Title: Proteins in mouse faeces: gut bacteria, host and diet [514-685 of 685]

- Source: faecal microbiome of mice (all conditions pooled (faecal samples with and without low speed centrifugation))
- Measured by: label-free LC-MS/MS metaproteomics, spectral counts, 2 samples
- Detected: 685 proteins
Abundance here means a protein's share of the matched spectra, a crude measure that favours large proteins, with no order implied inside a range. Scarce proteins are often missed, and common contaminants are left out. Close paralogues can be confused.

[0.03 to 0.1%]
Gene,Protein,Organism
Acadm,"Medium-chain specific acyl-CoA dehydrogenase, mitochondrial",Mus musculus
Acta1,"Actin, alpha skeletal muscle",Mus musculus
Adh1,Alcohol dehydrogenase 1,Mus musculus
Anxa1,Annexin A1,Mus musculus
argF,Ornithine carbamoyltransferase,Agathobacter rectalis
Asah2,Neutral ceramidase,Mus musculus
aspS,Aspartate--tRNA(Asp/Asn) ligase,Lachnoclostridium phytofermentans
Atp5mg,"ATP synthase F(0) complex subunit g, mitochondrial",Mus musculus
Atp5mk,"ATP synthase F(0) complex subunit k, mitochondrial",Mus musculus
Atp5po,"ATP synthase peripheral stalk subunit OSCP, mitochondrial",Mus musculus
atpA,ATP synthase subunit alpha,Lachnoclostridium phytofermentans
atpD_1,ATP synthase subunit beta,Agathobacter rectalis
BatF92_09450,Histone H1,Bacteroides thetaiotaomicron
BatF92_43250,Fumarate reductase,Bacteroides thetaiotaomicron
Ca4,Carbonic anhydrase 4,Mus musculus
Cela1,Chymotrypsin-like elastase family member 1,Mus musculus
Cisd1,CDGSH iron-sulfur domain-containing protein 1,Mus musculus
Clrn3,Clarin-3,Mus musculus
Cox5a,"Cytochrome c oxidase subunit 5A, mitochondrial",Mus musculus
Cphy_0756,ABC transporter related,Lachnoclostridium phytofermentans
Cphy_1115,Serine--tRNA ligase,Lachnoclostridium phytofermentans
Cphy_1179,Alcohol dehydrogenase zinc-binding domain protein,Lachnoclostridium phytofermentans
Cphy_2348,"Alpha-1,4 glucan phosphorylase",Lachnoclostridium phytofermentans
Cphy_2454,CDP-diacylglycerol--glycerol-3-phosphate 3-phosphatidyltransferase,Lachnoclostridium phytofermentans
Cphy_3261,GGGtGRT protein,Lachnoclostridium phytofermentans
Cpne3,Copine-3,Mus musculus
Cyp2c55,Cytochrome P450 2C55,Mus musculus
dnaN,Beta sliding clamp,Duncaniella dubosii
DW011_13925,DUF1015 domain-containing protein,Bacteroides thetaiotaomicron
DW011_17125,Fumarate hydratase class I,Bacteroides thetaiotaomicron
DW172_14260,Hydratase,Agathobacter rectalis
DW848_13475,Alpha-galactosidase,Agathobacter rectalis
DW912_13480,Fucose isomerase,Agathobacter rectalis
DW912_16230,Flagellin,Agathobacter rectalis
DW948_12645,UPF0210 protein DW948_12645,Agathobacter rectalis
DXD95_03330,Acetyl-CoA acetyltransferase,Agathobacter rectalis
E7747_03405,Glycosyl hydrolase 43 family protein,Duncaniella dubosii
E7747_04040,MBL fold metallo-hydrolase,Duncaniella dubosii
E7747_04270,PhoH-like protein,Duncaniella dubosii
E7747_04480,OmpA family protein,Duncaniella dubosii
E7747_04505,Peptidyl-prolyl cis-trans isomerase,Duncaniella dubosii
E7747_04715,DUF5689 domain-containing protein,Duncaniella dubosii
E7747_04790,Tricorn protease homolog,Duncaniella dubosii
E7747_04940,NADH-quinone oxidoreductase subunit D,Duncaniella dubosii
E7747_05930,DUF2795 domain-containing protein,Duncaniella dubosii
E7747_06335,Capsule biosynthesis protein,Duncaniella dubosii
E7747_06390,2-oxoacid:acceptor oxidoreductase subunit alpha,Duncaniella dubosii
E7747_06430,TonB-dependent receptor,Duncaniella dubosii
E7747_06745,PBP domain-containing protein,Duncaniella dubosii
E7747_06785,NigD-like C-terminal beta sandwich domain-containing protein,Duncaniella dubosii
E7747_06910,NADP-dependent malic enzyme,Duncaniella dubosii
E7747_06975,Porin,Duncaniella dubosii
E7747_07930,Fibronectin type III domain-containing protein,Duncaniella dubosii
E7747_08080,Aldose 1-epimerase,Duncaniella dubosii
E7747_08740,Putative transporter,Duncaniella dubosii
E7747_10370,SDR family NAD(P)-dependent oxidoreductase,Duncaniella dubosii
E7747_11345,Rubrerythrin,Duncaniella dubosii
E7747_12545,TonB-dependent receptor,Duncaniella dubosii
E7747_12570,Carbohydrate kinase,Duncaniella dubosii
E7747_13705,Porin family protein,Duncaniella dubosii
E7747_14235,TonB-dependent receptor,Duncaniella dubosii
E7747_14250,TonB-dependent receptor plug domain-containing protein,Duncaniella dubosii
E7747_15065,Polysaccharide lyase,Duncaniella dubosii
Epcam,Epithelial cell adhesion molecule,Mus musculus
ERS852417_00953,Polyphosphate:AMP phosphotransferase,Agathobacter rectalis
ERS852557_00802,"Outer membrane receptor proteins, mostly Fe transport",Bacteroides thetaiotaomicron
ERS852557_03837,Uncharacterized protein,Bacteroides thetaiotaomicron
etfA,Electron transfer flavoprotein large subunit,Agathobacter rectalis
fabH,Beta-ketoacyl-[acyl-carrier-protein] synthase III,Duncaniella dubosii
fda,"Class II fructose-1,6-bisphosphate aldolase",Bacteroides thetaiotaomicron
floA,Flotillin-like protein FloA,Duncaniella dubosii
ftcD,Formimidoyltransferase-cyclodeaminase,Duncaniella dubosii
Ftl1,Ferritin light chain 1,Mus musculus
fucI,L-fucose isomerase,Duncaniella dubosii
GAN59_11505,FGGY-family carbohydrate kinase,Bacteroides thetaiotaomicron
GAN91_05670,Tryptophanase,Bacteroides thetaiotaomicron
GAN91_14225,AAA domain-containing protein,Bacteroides thetaiotaomicron
GKE44_03805,Carbohydrate ABC transporter substrate-binding protein,Agathobacter rectalis
glcK_2,Glucokinase,Bacteroides thetaiotaomicron
glgB,"1,4-alpha-glucan branching enzyme GlgB",Flintibacter hominis
glnS,Glutamine--tRNA ligase,Duncaniella dubosii
gltX,Glutamate--tRNA ligase,Duncaniella dubosii
glyA,Serine hydroxymethyltransferase,Porphyromonas gingivalis
GLYMA_07G258600,Sugar phosphate transporter domain-containing protein,Glycine max
GLYMA_10G246500,Cupin type-1 domain-containing protein,Glycine max
GLYMA_12G065100,Histone H2B,Glycine max
glyQS,Glycine--tRNA ligase,Bacteroides thetaiotaomicron
Gp2,Pancreatic secretory granule membrane major glycoprotein GP2,Mus musculus
groES,Co-chaperonin GroES,Flintibacter hominis
GY3,Glycinin G3,Glycine max
gyrA,DNA gyrase subunit A,Lachnoclostridium phytofermentans
H8S11_00080,Toxic anion resistance protein,Flintibacter hominis
H8S11_04085,Paraslipin,Flintibacter hominis
H8S11_05445,2-hydroxyacyl-CoA dehydratase,Flintibacter hominis
hflX,GTPase HflX,Duncaniella dubosii
Hmgcs2,"Hydroxymethylglutaryl-CoA synthase, mitochondrial",Mus musculus
Hspa5,Endoplasmic reticulum chaperone BiP,Mus musculus
Hspa8,Heat shock cognate 71 kDa protein,Mus musculus
K0H07_23615,TonB-dependent receptor,Bacteroides thetaiotaomicron
kbl,2-amino-3-ketobutyrate coenzyme A ligase,Bacteroides thetaiotaomicron
kduI,4-deoxy-L-threo-5-hexosulose-uronate ketol-isomerase,Bacteroides thetaiotaomicron
KHY35_17735,Nucleotidyltransferase,Bacteroides thetaiotaomicron
LIZ56_06485,Cellobiose phosphorylase,Agathobacter rectalis
LOC100787186,Cupin type-1 domain-containing protein,Glycine max
lpxC,Multifunctional fusion protein,Bacteroides thetaiotaomicron
mce,Methylmalonyl-CoA epimerase,Duncaniella dubosii
Mep1a,Meprin A subunit alpha,Mus musculus
metK,S-adenosylmethionine synthase,Bacteroides thetaiotaomicron
Mgst3,"Glutathione S-transferase 3, mitochondrial",Mus musculus
Mtco1,Cytochrome c oxidase subunit 1,Mus musculus
Muc13,Mucin-13,Mus musculus
Ndufv1,"NADH dehydrogenase [ubiquinone] flavoprotein 1, mitochondrial",Mus musculus
Nherf1,Na(+)/H(+) exchange regulatory cofactor NHE-RF1,Mus musculus
nqrA,Na(+)-translocating NADH-quinone reductase subunit A,Bacteroides thetaiotaomicron
nqrA,Na(+)-translocating NADH-quinone reductase subunit A,Duncaniella dubosii
nusA,Transcription termination/antitermination protein NusA,Duncaniella dubosii
P4hb,Protein disulfide-isomerase,Mus musculus
Pdcd6,Programmed cell death protein 6,Mus musculus
pfkA,ATP-dependent 6-phosphofructokinase,Flintibacter hominis
pfp,Pyrophosphate--fructose 6-phosphate 1-phosphotransferase,Porphyromonas gingivalis
pgi,Glucose-6-phosphate isomerase,Lachnoclostridium phytofermentans
pgk,Phosphoglycerate kinase,Bacteroides thetaiotaomicron
Plgrkt,Plasminogen receptor (KT),Mus musculus
pnp,Polyribonucleotide nucleotidyltransferase,Flintibacter hominis
Prdx1,Peroxiredoxin-1,Mus musculus
prs,ribose-phosphate diphosphokinase,Bacteroides thetaiotaomicron
pyrE,Orotate phosphoribosyltransferase,Duncaniella dubosii
recA,Protein RecA,Bacteroides thetaiotaomicron
Reg3g,Regenerating islet-derived protein 3-gamma,Mus musculus
rho,Transcription termination factor Rho,Bacteroides thetaiotaomicron
rplA,Large ribosomal subunit protein uL1,Bacteroides thetaiotaomicron
rplC,Large ribosomal subunit protein uL3,Bacteroides thetaiotaomicron
rplE,Large ribosomal subunit protein uL5,Bacteroides thetaiotaomicron
rplL,Large ribosomal subunit protein bL12,Bacteroides thetaiotaomicron
rplQ,Large ribosomal subunit protein bL17,Duncaniella dubosii
rplR,Large ribosomal subunit protein uL18,Clostridium botulinum
rplR,Large ribosomal subunit protein uL18,Bacteroides thetaiotaomicron
rplV,Large ribosomal subunit protein uL22,Duncaniella dubosii
rplW,Large ribosomal subunit protein uL23,Duncaniella dubosii
rpoB,DNA-directed RNA polymerase subunit beta,Lachnoclostridium phytofermentans
rpoC,DNA-directed RNA polymerase subunit beta',Lachnoclostridium phytofermentans
Rps27a,Ubiquitin-ribosomal protein eS31 fusion protein,Mus musculus
rpsB,Small ribosomal subunit protein uS2,Agathobacter rectalis
rpsD,Small ribosomal subunit protein uS4,Bacteroides thetaiotaomicron
rpsG,Small ribosomal subunit protein uS7,Bacteroides thetaiotaomicron
rpsI,Small ribosomal subunit protein uS9,Agathobacter rectalis
rpsN,Small ribosomal subunit protein uS14,Duncaniella dubosii
rpsO,Small ribosomal subunit protein uS15,Agathobacter rectalis
rpsS,Small ribosomal subunit protein uS19,Agathobacter rectalis
S100a9,Protein S100-A9,Mus musculus
scpA,methylmalonyl-CoA mutase,Porphyromonas gingivalis
scpC,Butyryl-CoA:acetate CoA-transferase,Agathobacter rectalis
Sdha,"Succinate dehydrogenase [ubiquinone] flavoprotein subunit, mitochondrial",Mus musculus
secDF,Multifunctional fusion protein,Bacteroides thetaiotaomicron
secY,Protein translocase subunit SecY,Flintibacter hominis
secY,Protein translocase subunit SecY,Duncaniella dubosii
Selenbp2,Selenium-binding protein 2,Mus musculus
Serpina1d,Alpha-1-antitrypsin 1-4,Mus musculus
Serpinb6,Serpin B6,Mus musculus
Serpinb6d,OTTMUSG00000000712 protein,Mus musculus
Serpini2,Serpin I2,Mus musculus
Slc44a4,Choline transporter-like protein 4,Mus musculus
Slc5a1,Sodium/glucose cotransporter 1,Mus musculus
Sod1,Superoxide dismutase [Cu-Zn],Mus musculus
Sqor,"Sulfide:quinone oxidoreductase, mitochondrial",Mus musculus
Stom,Stomatin,Mus musculus
trxA,Thioredoxin,Duncaniella dubosii
tsf,Elongation factor Ts,Lachnoclostridium phytofermentans
tuf,Elongation factor Tu,Flintibacter hominis
ugpC,sn-glycerol-3-phosphate import ATP-binding protein UgpC,Agathobacter rectalis
ugpC,sn-glycerol-3-phosphate ABC transporter ATP-binding protein UgpC,Flintibacter hominis
Ugt1a7,UDP-glucuronosyltransferase 1A7,Mus musculus